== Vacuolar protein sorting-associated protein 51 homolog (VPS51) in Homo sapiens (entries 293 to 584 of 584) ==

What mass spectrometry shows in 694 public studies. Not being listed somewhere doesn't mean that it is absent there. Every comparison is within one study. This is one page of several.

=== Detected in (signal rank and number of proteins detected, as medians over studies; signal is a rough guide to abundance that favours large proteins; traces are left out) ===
- monocyte-derived mature dendritic cells (Homo sapiens with Human alphaherpesvirus 2)  no. 2500 of 3900 (1 study)
- TIG-3 cells  no. 3200 of 6700 (1 study)
- dental pulp stem cells  no. 2600 of 4400 (1 study)
- myocardium  no. 3100 of 6000 (1 study)
- HT-29 cells  no. 3600 of 8300 (4 studies, 3300 to 5000)
- BE(2)-C cells  no. 2900 of 5400 (2 studies, 1800 to 4000)
- gingival fibroblasts (Homo sapiens with Human alphaherpesvirus 1)  no. 2900 of 5200 (1 study)
- RCC4 cells  no. 3200 of 6300 (1 study)
- fibroblasts (Homo sapiens with human cytomegalovirus)  no. 3200 of 6600 (1 study)
- limbal epithelial stem cells  no. 2500 of 4100 (1 study)
- mature monocyte-derived dendritic cells (Homo sapiens with human herpesvirus 2)  no. 2500 of 3800 (1 study)
- transplanted colon organoids  no. 2700 of 4700 (1 study)
- dermal microvascular endothelial cells  no. 3300 of 6700 (2 studies, 3200 to 3300)
- Huh7 cells (Homo sapiens with Severe acute respiratory syndrome coronavirus 2)  no. 3500 of 7600 (1 study)
- CD8+ CAR-T cells  no. 3200 of 6400 (1 study)
- giant cell tumor of bone cells  no. 3400 of 7000 (1 study)
- breast tumor  no. 2800 of 4900 (3 studies, 2500 to 3300)
- thoracic aorta  no. 3300 of 6800 (1 study)
- exocrine pancreas  no. 3100 of 5800 (2 studies, 3000 to 3100)
- CD34+ hematopoietic stem/progenitor cells  no. 3400 of 7000 (1 study)
- Capan-2 cells  no. 2800 of 4900 (1 study)
- EA.hy926 cells  no. 3600 of 7900 (2 studies, 2900 to 4300)
- breast  no. 3300 of 6600 (2 studies, 3100 to 3500)
- Jurkat cells  no. 3300 of 6700 (12 studies, middle half 2900 to 3500)
- RS4;11 cells  no. 3100 of 5800 (1 study)
- hCMEC/D3 cells  no. 3000 of 5500 (2 studies, 1900 to 4100)
- OCI-AML3 cells  no. 2900 of 5200 (2 studies, 2400 to 3400)
- UM-UC-3 cells  no. 2600 of 4100 (2 studies, 2200 to 3100)
- SW620 cells  no. 3400 of 6800 (3 studies, 2900 to 3700)
- pelvis  no. 3000 of 5400 (1 study)
- SK-OV-3 cells  no. 2800 of 4900 (2 studies, 2600 to 3100)
- neurons  no. 3100 of 5800 (1 study)
- HaCaT cells  no. 3700 of 8400 (3 studies, 2900 to 4300)
- embryonic stem cells  no. 3700 of 8100 (4 studies, 3300 to 4100)
- SNU-C5 cells  no. 3600 of 8000 (1 study)
- double-positive cells  no. 3100 of 5800 (1 study)
- HFF-1 cells  no. 3500 of 7200 (2 studies, 3100 to 3800)
- vertebra  no. 3100 of 5700 (1 study)
- hepatocytes  no. 3000 of 5200 (2 studies, 2600 to 3300)
- Huh7 cells  no. 3600 of 7900 (6 studies, 2900 to 4200)
- monocyte-derived mature dendritic cells  no. 2600 of 3900 (1 study)
- iPSC-derived midbrain progenitor cells  no. 3400 of 6700 (1 study)
- Ramos cells  no. 3400 of 6700 (2 studies, 3000 to 3800)
- mobilized peripheral blood CD34+ cells  no. 3800 of 8300 (1 study)
- bronchial epithelial cells  no. 3100 of 5500 (1 study)
- skin  no. 2800 of 4700 (3 studies, 2400 to 2900)
- iPSC-derived cortical neurons  no. 3100 of 5500 (2 studies, 1800 to 4300)
- SNU-423 cells  no. 3400 of 6600 (1 study)
- HEL92.1.7 cells  no. 3200 of 5800 (1 study)
- T-REx-293 cells  no. 4000 of 8900 (1 study)
- brainstem  no. 2700 of 4000 (1 study)
- CHME3 cells  no. 2600 of 3800 (1 study)
- MRC-5 cells  no. 3200 of 5900 (1 study)
- glioma stem cells  no. 3900 of 8500 (2 studies, 3300 to 4500)
- ARPE-19 cells  no. 3400 of 6600 (2 studies, 3200 to 3700)
- valve interstitial cells  no. 3700 of 7600 (1 study)
- D283 Med cells  no. 4100 of 9600 (1 study)
- HepG2 cells  no. 3700 of 7800 (12 studies, middle half 3200 to 4200)
- cancer-associated fibroblasts  no. 3500 of 6700 (2 studies, 3400 to 3600)
- RKO cells  no. 3600 of 7300 (3 studies, 2600 to 4300)
- THP-1 macrophages (Homo sapiens with Vaccinia virus)  no. 3600 of 7200 (1 study)
- colon  no. 2900 of 4600 (4 studies, 2000 to 3100)
- DAOY cells  no. 3300 of 5900 (2 studies, 3200 to 3400)
- HMy2.C1R cells  no. 3800 of 7700 (1 study)
- 1BR3-hTERT cells  no. 3700 of 7400 (1 study)
- LS174T cells  no. 3300 of 6000 (1 study)
- MRC-5 cells (Homo sapiens with Simian adenovirus Y25 with Severe acute respiratory syndrome coronavirus 2)  no. 3300 of 5900 (1 study)
- U937 cells  no. 3300 of 5800 (5 studies, 2700 to 3600)
- PANC-1 cells  no. 3700 of 7200 (4 studies, 2800 to 5100)
- MEL202 R625G-DEG cells  no. 3800 of 7900 (1 study)
- MCF10A cells  no. 3700 of 7200 (5 studies, 1900 to 4200)
- HUVEC-CS cells  no. 3300 of 5900 (1 study)
- keratinocytes  no. 2900 of 4600 (2 studies, 2400 to 3400)
- OCI-AML5 cells  no. 3300 of 5900 (1 study)
- U1 cells (Homo sapiens with Human immunodeficiency virus 1)  no. 3500 of 6400 (1 study)
- bladder cancer cell lines  no. 3000 of 4900 (1 study)
- HPNE cells  no. 3100 of 4900 (1 study)
- LPS141 cells  no. 4000 of 8200 (1 study)
- MV4-11 cells  no. 3700 of 7000 (4 studies, 3000 to 3800)
- MOLT-4 cells  no. 3300 of 5600 (2 studies, 3200 to 3400)
- colorectal tumor  no. 4400 of 10000 (1 study)
- neural progenitor cells  no. 3800 of 7300 (3 studies, 3100 to 3900)
- A375 cells  no. 3600 of 6500 (8 studies, middle half 2900 to 4100)
- SEM cells  no. 4000 of 8100 (1 study)
- diffuse intrinsic pontine glioma cells  no. 2800 of 4100 (1 study)
- iPSC-derived retinal pigment epithelium  no. 3800 of 7600 (1 study)
- 2-cell embryo  no. 3500 of 6100 (1 study)
- mesenchymal stem cells  no. 3700 of 6900 (2 studies, 3300 to 4100)
- cultured breast cell line  no. 3700 of 6900 (1 study)
- HCT116 cells  no. 3600 of 6700 (15 studies, middle half 3500 to 3700)
- HFFF-TERT fibroblasts  no. 3700 of 6900 (2 studies, 3400 to 4000)
- T cells  no. 3000 of 4600 (2 studies, 2700 to 3300)
- Mono-Mac-6 cells  no. 3400 of 6000 (1 study)
- leukemic stem/progenitor cells  no. 4000 of 7800 (1 study)
- iPSC-derived astrocytes  no. 3700 of 6900 (3 studies, 3600 to 4100)
- SD-1 cells  no. 3400 of 5700 (1 study)
- EOL-1 cells  no. 3400 of 5900 (1 study)
- stem cell-derived islets  no. 3100 of 4700 (1 study)
- granulosa cells  no. 3400 of 5700 (1 study)
- KM12C cells  no. 3700 of 6800 (1 study)
- SUM159PT cells  no. 3500 of 6000 (4 studies, 2000 to 4300)
- cervical squamous cell carcinoma cells  no. 3600 of 6300 (1 study)
- Ishikawa cells  no. 3700 of 6800 (1 study)
- THP-1 cells (Homo sapiens with Semliki Forest virus)  no. 3200 of 4900 (1 study)
- SCaBER cells  no. 3300 of 5400 (1 study)
- skull  no. 3200 of 5100 (1 study)
- HFFF-TERT fibroblasts (Homo sapiens with Vaccinia virus)  no. 3800 of 6900 (2 studies, 3500 to 4000)
- PL-21 cells  no. 3400 of 5700 (1 study)
- OPM-2 cells  no. 4100 of 8100 (1 study)
- CD4+ T cells  no. 4000 of 7700 (2 studies, 2900 to 5100)
- BT-20 cells  no. 4100 of 8100 (1 study)
- THP-1 cells  no. 3500 of 5900 (10 studies, middle half 2800 to 3900)
- OCI-AML2 cells  no. 3600 of 6100 (1 study)
- PSN1 cells  no. 4300 of 8900 (1 study)
- HFFF-TERT fibroblasts (Homo sapiens with Human betaherpesvirus 5)  no. 3800 of 7000 (2 studies, 3300 to 4400)
- LP-1 cells  no. 4100 of 8100 (1 study)
- liver metastasis  no. 3800 of 7000 (1 study)
- A1847 cells  no. 3000 of 4400 (1 study)
- skin fibroblasts  no. 3500 of 5700 (3 studies, 2000 to 3800)
- NCI-H292 cells  no. 3600 of 6000 (1 study)
- pancreatic stroma  no. 3400 of 5300 (1 study)
- pancreatic cancer cells  no. 3900 of 7000 (2 studies, 3700 to 4100)
- left atrium  no. 3400 of 5300 (1 study)
- aortic smooth muscle cells  no. 3400 of 5300 (1 study)
- NCI-H2030 cells  no. 3500 of 5600 (2 studies, 3300 to 3700)
- WM239A cells  no. 3900 of 7200 (1 study)
- left ventricle  no. 3500 of 5600 (4 studies, 2000 to 4100)
- SK-MEL-239 cells  no. 3200 of 4700 (1 study)
- LX-2 cells  no. 4000 of 7300 (2 studies)
- MOLM-13 cells  no. 3300 of 4800 (4 studies, 1600 to 4000)
- UT-7 cells  no. 3600 of 5900 (1 study)
- ME-1 cells  no. 3600 of 5800 (1 study)
- sperm  no. 3400 of 5000 (3 studies, 2800 to 3800)
- Caco-2 cells (Homo sapiens with Severe acute respiratory syndrome coronavirus 2)  no. 3400 of 5200 (3 studies, 2300 to 3500)
- A549 cells (Homo sapiens with Human adenovirus C serotype 5)  no. 3600 of 5600 (1 study)
- pelvis bone marrow  no. 3500 of 5500 (1 study)
- AML cells  no. 3800 of 6300 (2 studies, 3600 to 3900)
- bronchial epithelial cells (Homo sapiens with Severe acute respiratory syndrome-related coronavirus)  no. 3500 of 5400 (1 study)
- pericytes  no. 3800 of 6500 (1 study)
- MM6 cells  no. 3700 of 5900 (1 study)
- BLM cells  no. 4200 of 7700 (1 study)
- bone marrow plasma cells  no. 3700 of 5900 (1 study)
- H460 cells  no. 3900 of 6500 (1 study)
- testis  no. 3600 of 5700 (1 study)
- A431 cells  no. 4300 of 8000 (2 studies, 3600 to 4900)
- hippocampal graft (Homo sapiens with Mus musculus)  no. 4200 of 7600 (1 study)
- peripheral blood AML blasts  no. 3600 of 5500 (1 study)
- colon cancer cells  no. 3700 of 6100 (1 study)
- right atrium  no. 3500 of 5200 (2 studies, 3300 to 3600)
- DKFZ-BT40 cells  no. 3600 of 5600 (1 study)
- MIA PaCa-2 cells  no. 3900 of 6500 (6 studies, 3400 to 4000)
- vertebra bone marrow  no. 3500 of 5400 (1 study)
- iPSC-derived cardiomyocytes  no. 3900 of 6500 (3 studies, 3000 to 4500)
- SKM-1 cells  no. 3700 of 6000 (1 study)
- PLB-985 cells  no. 3700 of 5900 (1 study)
- iPSC-derived cardiac cells  no. 4000 of 6800 (1 study)
- liver  no. 3500 of 5300 (5 studies, 2700 to 5300)
- midbrain organoids  no. 3800 of 6300 (1 study)
- gastric cancer cell lines  no. 4200 of 7500 (1 study)
- U2OS cells  no. 4200 of 7400 (9 studies, middle half 3200 to 4300)
- iPSC-derived midbrain dopaminergic neurons  no. 4000 of 6800 (2 studies, 3500 to 4500)
- MelJuSo cells  no. 4000 of 6700 (1 study)
- SK-MEL-2 cells  no. 4400 of 8000 (1 study)
- HCT-15 cells  no. 3600 of 5400 (1 study)
- SIG-M5 cells  no. 3700 of 5800 (1 study)
- THP-1 macrophages  no. 3700 of 5600 (3 studies, 3600 to 3800)
- HFF-1 cells (Homo sapiens with Human betaherpesvirus 5)  no. 3500 of 5100 (1 study)
- iPSC-derived myoblasts  no. 3700 of 5700 (1 study)
- Huh7 cells (Homo sapiens with SARS coronavirus)  no. 4000 of 6500 (1 study)
- pericytes (Homo sapiens with Human immunodeficiency virus 1 with Severe acute respiratory syndrome coronavirus 2)  no. 4000 of 6500 (1 study)
- bronchial epithelial cells (Homo sapiens with Severe acute respiratory syndrome coronavirus 2)  no. 3600 of 5400 (1 study)
- cholangiocytes  no. 4300 of 7500 (1 study)
- germinal vesicle oocytes  no. 3900 of 6000 (1 study)
- pericytes (Homo sapiens with Severe acute respiratory syndrome coronavirus 2)  no. 4000 of 6500 (1 study)
- GSC456 glioblastoma stem cells  no. 4200 of 7000 (1 study)
- skin tumor  no. 4100 of 6500 (1 study)
- iPSC-derived astrocytes (Homo sapiens with JC polyomavirus)  no. 4400 of 7600 (1 study)
- HaCaT cells (Homo sapiens with Human alphaherpesvirus 1)  no. 4100 of 6600 (1 study)
- peripheral blood leukemia cells  no. 3800 of 5600 (3 studies, 3600 to 3900)
- KM12SM cells  no. 4300 of 6700 (1 study)
- hESC-derived organoids  no. 4500 of 7200 (1 study)
- HFFF-TERT fibroblasts (Homo sapiens with human cytomegalovirus)  no. 4600 of 7300 (1 study)
- N/TERT-1 keratinocytes  no. 4400 of 6900 (1 study)
- foreskin fibroblasts  no. 4600 of 7200 (1 study)
- metastatic pancreatic ductal adenocarcinoma tumor  no. 4700 of 7000 (1 study)
- mammary xenograft tumor (Homo sapiens with Mus musculus)  no. 5100 of 8100 (1 study)
- embryoid bodies  no. 5000 of 7200 (1 study)
- iPSC-derived macrophages  no. 5800 of 9100 (1 study)

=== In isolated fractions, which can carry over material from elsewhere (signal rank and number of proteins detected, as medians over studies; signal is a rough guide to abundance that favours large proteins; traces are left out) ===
- SiHa cells, cytoplasm  no. 460 of 2200 (1 study)
- BLaER1 cells, chromatin  no. 730 of 4800 (1 study)
- angular gyrus, sarkosyl-insoluble fraction  no. 1200 of 7500 (1 study)
- fetal cortex cerebroids, insoluble extracellular matrix fraction  no. 720 of 2500 (1 study)
- angular gyrus, Sarkosyl-soluble fraction  no. 960 of 4000 (1 study)
- cerebral cortex, synaptoneurosomes  no. 1100 of 5400 (1 study)
- fibroblasts, organelles (Homo sapiens with Murine respirovirus)  no. 1500 of 6700 (1 study)
- fibroblasts, organelles  no. 1600 of 6700 (1 study)
- cerebral cortex, microvessels  no. 1600 of 6100 (1 study)
- IMR-90 cells, insoluble fraction  no. 1700 of 7300 (1 study)
- K562 cells, NP-40-soluble fraction  no. 1500 of 5400 (1 study)

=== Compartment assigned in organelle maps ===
- nucleus (UniProt gives Golgi and recycling endosome)  U2OS cells
- cytosol (UniProt gives Golgi and recycling endosome)  NCI-H727 cells
- chromatin (UniProt gives Golgi and recycling endosome)  THP-1 cells
- ribosome (UniProt gives Golgi and recycling endosome)  CFBE41o- cells
- ribosome and other large protein complexes (UniProt gives Golgi and recycling endosome)  A549 cells

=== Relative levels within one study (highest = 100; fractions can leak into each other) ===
- KG-1a cells 100, ML-2 cells 88, KG-1 cells 88, NB4 cells 86, down to THP-1 cells 46
- SK-MEL-3 cells 100, G-361 cells 91, SK-MEL-1 cells 88, SH-4 cells 83, down to RPMI-7951 cells 47
- COR-L24 cells 100, TT cells 96, KYSE-270 cells 49, SU.86.86 cells 40
- PLC/PRF/5 cells 100, HuH-1 cells 89, Hep3B cells 79, SNU-182 cells 55, down to SNU-387 cells 40
- NCI-H1975 cells 100, MCF7 cells 71, SK-MEL-147 cells 71, A431 cells 70, down to SK-MEL-2 cells 45
- Panc 10.05 cells 100, AsPC-1 cells 61, SW1990 cells 54, PANC-1 cells 42, down to MIA PaCa-2 cells 19
- PLC/PRF/5 cells 100, HuH-1 cells 89, Hep3B cells 79, SNU-182 cells 55, down to PH5CM-LTb1 cells 37
- CaOV3 cells 100, ES-2 cells 83, KURAMOCHI cells 83, OVSAHO cells 83, down to SK-OV-3 cells 33

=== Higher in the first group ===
- 22Rv1 prostate cancer cells vs benign RWPE-1 cells, both in MEM — human 22Rv1 prostate cancer cells vs human RWPE-1 benign prostate epithelial cells — 1.6× (n=3)
- SARS-CoV-2 infection (24 h) vs mock — human Calu-3 cells — 1.5× (n=3)
- day 70 vs day 0 of differentiation — human cerebral organoids derived from stem cells — 1.3× (n=4)
- day 120 vs day 0 of differentiation — human cerebral organoids derived from stem cells — 1.4× (n=4)
- cortical organoids (IDMA medium) vs undifferentiated iPSCs — 10-week cortical organoids differentiated from human induced pluripotent stem cells vs human induced pluripotent stem cells (UCLiOO017-A-1 line) — 1.6× (n=3)
- AIFM1 knockout vs wild type — AIFM1 complex size-exclusion fractions (100-200 kDa) of lysates from human HEK293T cells — quantified only in AIFM1 KO (n=4)
- induced hepatocytes vs iPSCs, both control — induced hepatocytes differentiated from human iPSCs in culture vs human induced pluripotent stem cells — 1.5× (n=5)
- day 2 vs day 0 of neuronal differentiation — H9 human embryonic stem cells differentiating into induced neurons by NGN2 induction — 1.6× (n=2)
- day 4 vs day 0 of neuronal differentiation — H9 human embryonic stem cells differentiating into induced neurons by NGN2 induction — 1.7× (n=2)
- day 6 vs day 0 of neuronal differentiation — H9 human embryonic stem cells differentiating into induced neurons by NGN2 induction — 1.7× (n=2)
- day 10 vs day 0 of neuronal differentiation — H9 human embryonic stem cells differentiating into induced neurons by NGN2 induction — 1.5× (n=2)
- day 12 vs day 0 of neuronal differentiation — H9 human embryonic stem cells differentiating into induced neurons by NGN2 induction — 2× (n=2)
- day 7 of neuronal induction vs undifferentiated iPSCs — human iPSC-derived cells carrying doxycycline-inducible NGN2, cultured feeder-free — 1.7× (n=3)
- day 14 of neuronal induction vs undifferentiated iPSCs — human iPSC-derived cells carrying doxycycline-inducible NGN2, cultured feeder-free — 1.7× (n=3)
- day 60 vs day 5 of maturation, cTnC D65A mutant — human iPSC-derived cardiomyocytes — 3.8× (n=3)
- day 10 of neuronal differentiation vs undifferentiated iPSCs — human KOLF2.1J iPSCs differentiated into neurons in culture — 1.5× (n=5)
- day 14 of neuronal differentiation vs undifferentiated iPSCs — human KOLF2.1J iPSCs differentiated into neurons in culture — 1.5× (n=5)
- day 21 of neuronal differentiation vs undifferentiated iPSCs — human KOLF2.1J iPSCs differentiated into neurons in culture — 1.6× (n=5)
- day 28 of neuronal differentiation vs undifferentiated iPSCs — human KOLF2.1J iPSCs differentiated into neurons in culture — 1.6× (n=5)
- hypoxia (1% O2, 48 h) then 5-day normoxic recovery vs normoxia at day 25 — iPSC-derived kidney organoids at day 25 of differentiation — 2.3× (n=4)
- hepatocellular carcinoma tumor vs adjacent non-tumor tissue — liver tissue from patients with hepatocellular carcinoma — 2.6× (n=124)
- lymphocyte-rich hepatocellular carcinoma vs adjacent normal tissue — formalin-fixed paraffin-embedded liver tissue from patients with hepatocellular carcinoma — 1.5× (n=13)
- long-term estrogen-deprived (LTED) cells in their own estrogen-free medium vs parental cells in normal medium — human MCF7 breast cancer cells — 1.6× (n=3)
- long-term estrogen deprivation vs parental regular medium — human MCF7 breast cancer cells — 1.7× (n=3)
- radioresistant vs parental (radiosensitive) — human MDA-MB-231 triple-negative breast cancer cells — 1.7× (n=3)
- PC3 prostate cancer cells vs benign RWPE-1 cells, both in MEM — human PC3 prostate cancer cells vs human RWPE-1 benign prostate epithelial cells — 2× (n=3)
- day 8 vs day 0 of neuronal induction, 2D culture — human ReNcell neural stem cells differentiated into neurons — 1.5× (n=2)
- day 18 vs day 0 of neuronal induction, 3D culture — human ReNcell neural stem cells differentiated into neurons — 1.7× (n=2)
- MZ1-resistant vs parental — human SUM159 breast cancer cells — 1.6× (n=4)

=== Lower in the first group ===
- gemcitabine (20 nM, 24 h) vs untreated — human A375 melanoma cells — 1.5× (n=3)
- CR-1-31-B (10 nM, 36 h) vs DMSO — human A375 melanoma cells — 1.6× (n=4)
- EBV infection (7 days) vs uninfected — primary B cells isolated from human peripheral blood and cultured — 1.4× (n=3)
- c9+FTLD-TDP vs healthy control — brain tissue from human donors — 2× (n=10)
- SARS-CoV-2 infection vs mock, both vehicle-treated — primary normal human bronchial epithelial cells (NHBE) grown in culture — 1.6× (n=6)
- cerebral amyloid angiopathy vs non-demented controls (Braak 0-3) — frontal cortex tissue homogenates from human donors — 1.9× (n=5)
- 40 µM berberine vs DMSO control — human HCT116 colon cancer cells — quantified only in control (n=3, technical repeats)
- MRPS27 knockout vs wild type — human HEK293 cells — quantified only in wild-type (n=4)
- HCMV infection (72 h) vs mock, in wild-type cells — human HFF-1 foreskin fibroblasts — 1.7× (n=4)
- Torin2 (24 h) vs DMSO — human HMC3 microglial cells — 1.5× (n=3)
- day 7 of differentiation vs day 0 iPSCs — human Ff-I01 iPSCs differentiated into hepatocyte-like cells in 2D culture — 1.5× (n=3)
- day 9 of differentiation vs day 0 iPSCs — human Ff-I01 iPSCs differentiated into hepatocyte-like cells in 2D culture — 1.5× (n=3)
- day 11 of differentiation vs day 0 iPSCs — human Ff-I01 iPSCs differentiated into hepatocyte-like cells in 2D culture — 1.5× (n=3)
- day 13 of differentiation vs day 0 iPSCs — human Ff-I01 iPSCs differentiated into hepatocyte-like cells in 2D culture — 1.4× (n=3)
- chronic BRAF-inhibitor resistant vs parental, both DMSO-treated — human K029A melanoma cells — 1.3× (n=3)
- 5 uM brequinar (7 days) vs DMSO — human PaTu-8902 pancreatic cancer cells — 1.4× (n=3)
- H2O2 (60 min) vs untreated — chromatin fraction of human U2OS cells — 2.3× (n=4)
- MS chronic inactive lesion vs control white matter — laser-microdissected formalin-fixed post-mortem human brain tissue — 3.9× (n=3)

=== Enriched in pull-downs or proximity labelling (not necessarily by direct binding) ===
- ZCCHC4-GFP pull-down vs GFP alone — anti-GFP pull-downs from human HEK293 cells expressing ZCCHC4-GFP vs anti-GFP pull-downs from human HEK293 cells expressing GFP — quantified only in ZCCHC4-GFP (n=6)
- wild-type GCase pull-down vs empty vector control — anti-FLAG pull-downs from human Flp-In T-REx HEK293 cells inducibly expressing V5-FLAG-tagged GCase or empty vector — 7.2× (n=2)
- E326K GCase pull-down vs empty vector control — anti-FLAG pull-downs from human Flp-In T-REx HEK293 cells inducibly expressing V5-FLAG-tagged GCase or empty vector — 6.5× (n=2)
- L444P GCase pull-down vs empty vector control — anti-FLAG pull-downs from human Flp-In T-REx HEK293 cells inducibly expressing V5-FLAG-tagged GCase or empty vector — 5× (n=2)
- BioID2-RPA3 pull-down vs parental cells without bait, untreated — streptavidin pull-downs of biotinylated proteins from human HEK293 Flp-In T-REx cells — quantified only in RPA3 untreated (n=3)
- BioID2-LRRK2 pull-down vs BioID2 tag alone — BioID2 streptavidin pull-downs from human HEK293T cells — 6.4× (n=9)
- MYB ChIP vs IgG ChIP, both DMSO-treated — ChIP pull-downs of crosslinked chromatin from human Jurkat cells — 21× (n=4)
- MYB ChIP vs IgG ChIP, both dTAG-treated — ChIP pull-downs of crosslinked chromatin from human Jurkat cells — 27× (n=4)
- D-DAM21 pull-down vs L-DAM21 pull-down — streptavidin pull-downs with biotinylated monobodies from human K562 cell lysate — quantified only in D-DAM21 (n=3)
- HSP27 immunoprecipitation vs beads-only control — anti-HSP27 immunoprecipitations from human PC-3 prostate cancer cells — 9.8× (n=3)
- Rab27a-APEX2 pull-down vs NES-APEX2 pull-down — streptavidin pull-downs of biotinylated proteins from human umbilical vein endothelial cells (HUVEC) — 2.4× (n=3)

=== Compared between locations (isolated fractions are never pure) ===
- density fraction 4 (endo-lysosomal-enriched EVs) vs fraction 1 (plasma membrane-enriched EVs) — extracellular vesicles isolated by density gradient from postmortem brain tissue of individuals with Alzheimer's disease — 3.5× higher (n=8)
- density fraction 8 vs fraction 1 — extracellular vesicles isolated by density gradient from postmortem brain tissue of individuals with Alzheimer's disease — 4.5× higher (n=5)
- immune-enriched vs tumor-enriched cellular neighborhood — archival FFPE triple-negative breast cancer tissue, laser-microdissected cellular neighborhoods — 1.7× higher (n=4)
- nucleus vs cytosol, resting cells — Homo sapiens CD4+ T cells — 3.9× lower (n=3)
- membrane/organelle fraction vs cytosol, resting cells — Homo sapiens CD4+ T cells — 2.8× lower (n=3)
- supermeres vs extracellular vesicle pellet, 2D culture — conditioned medium of human DiFi colorectal cancer cells — quantified only in EV pellet 2D (n=3)
- foreskin fibroblasts vs HS980 embryonic stem cells — Homo sapiens — 1.3× higher (n=3)
- nuclear fraction vs cytoplasmic fraction — Homo sapiens HEK293F cells — 1.7× lower (n=4)
- HT-29 cells vs iPSCs — Homo sapiens — 1.9× higher (n=3)
- HUVECs vs iPSCs — Homo sapiens — 1.7× higher (n=3)
- nucleus vs whole cell input — human neural stem cells — 1.5× lower (n=4)
- nucleus vs cytosol — human neural stem cells — 1.5× lower (n=4)

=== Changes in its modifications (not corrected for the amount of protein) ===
- S10 phosphorylation (Q9UID3): CT45 siRNA vs control siRNA, carboplatin — human 59M ovarian cancer cells — quantified only in siCT45 carboplatin (n=4)
- S10 phosphorylation (Q9UID3): 10 µM L41 (72 h) vs untreated — human U251 glioblastoma cells — 9.8× lower (n=4)
- S10 phosphorylation (Q9UID3): 1 µM ALGERNON (72 h) vs untreated — human U251 glioblastoma cells — 9.8× lower (n=4)
- S10 phosphorylation (Q9UID3): 10 µM ALGERNON (72 h) vs untreated — human U251 glioblastoma cells — 8.4× lower (n=4)
- S18 phosphorylation (Q9UID3): DYRK1B-SFB overexpression (doxycycline, 36 h) vs DYRK1B control line — human RPE1 epithelial cells — 1.5× higher (n=2)
- S649 phosphorylation (Q9UID3): 10% serum (10 min) vs untreated — human ML-1 cells — 1.8× higher (n=4)
- S652 phosphorylation (Q9UID3): DYRK1A(WT)-SFB overexpression vs parental — human RPE-1 retinal pigment epithelial cells — 1.6× higher (n=4)
- S652 phosphorylation (Q9UID3): kinase-dead DYRK1A(K188R)-SFB vs wild-type DYRK1A-SFB overexpression — human RPE-1 retinal pigment epithelial cells — 1.4× lower (n=4)
- S663 phosphorylation (Q9UID3): 10% serum (10 min) vs untreated — human ML-1 cells — 22× lower (n=4)
- T665 phosphorylation (Q9UID3): CRP-XL (10 µg/ml, 5 min) vs resting — washed blood platelets from healthy adult volunteers — 1.3× lower (n=5)